# FER2, Ferritin-2, chloroplastic in Arabidopsis thaliana [Q9SRL5]

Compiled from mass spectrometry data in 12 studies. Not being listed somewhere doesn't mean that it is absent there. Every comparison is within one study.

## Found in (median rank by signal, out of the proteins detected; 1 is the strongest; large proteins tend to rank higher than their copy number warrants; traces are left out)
- seed | no. 190 of 1400 (3 studies, 150 to 330)
- dry seed | no. 450 of 2800 (1 study)
- cell suspension culture | no. 2100 of 4800 (1 study)
- seedling | no. 2200 of 4400 (4 studies, 1800 to 3000)

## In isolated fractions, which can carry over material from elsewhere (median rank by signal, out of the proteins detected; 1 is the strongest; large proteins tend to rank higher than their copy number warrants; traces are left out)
- seed, monosomes | no. 220 of 6300 (1 study)
- seed, polysomes | no. 320 of 5300 (1 study)
- cell suspension culture, soluble fraction | no. 930 of 6000 (1 study)

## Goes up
- seeds of Arabidopsis thaliana accession Cvi-0 vs seeds of Arabidopsis thaliana accession Col-0 | Cvi-0 vs Col-0, imbibed seeds, monosomal fraction | 6.1× (n=3)
- seeds of Arabidopsis thaliana accession Cvi-0 vs seeds of Arabidopsis thaliana accession Col-0 | Cvi-0 vs Col-0, imbibed seeds, polysomal fraction | 6.1× (n=3)
- 8-day-old dark-grown seedlings of Arabidopsis thaliana | lon1-1 mutant vs wild type Col-0 | 2.4× (n=3)
- Arabidopsis thaliana cell suspension cultures | light-grown vs dark-grown | 2.2× (n=4)
- Arabidopsis thaliana Col-0 plants | carbon starvation vs control with carbon | 7.9× (n=4)
- Arabidopsis thaliana Col-0 plants | nitrogen starvation vs control with nitrogen | 7.2× (n=4)
- Arabidopsis thaliana plants | nitrogen starvation vs control with nitrogen, in atg5 knockout | 2.3× (n=4)
- Arabidopsis thaliana plants | carbon starvation vs control with carbon, in atg7 knockout | 18× (n=4); this study has 2 more such comparisons

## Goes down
- dry seeds of Arabidopsis thaliana | YFP-AFP2 overexpression vs Col-0 wild type | 2.3× (n=3)
- seeds of Arabidopsis thaliana Col-0 | 26 h vs 6 h after imbibition | 1.5× (n=3)
- seeds of Arabidopsis thaliana Col-0 | 48 h vs 26 h after imbibition | 2.9× (n=3)
- seeds of Arabidopsis thaliana accession Col-0 | imbibed (48 h) vs after-ripened seeds, monosomal fraction | 10× (n=3)
- seeds of Arabidopsis thaliana accession Col-0 | imbibed (48 h) vs freshly harvested seeds, polysomal fraction | 7.6× (n=3)
- whole seedlings of Arabidopsis thaliana Col-0 grown 3 days in the dark | 72 h white light vs 0 h (etiolated) | 2× (n=3)
- whole seedlings of Arabidopsis thaliana Col-0 grown 3 days in the dark | 96 h white light vs 0 h (etiolated) | 2.4× (n=3)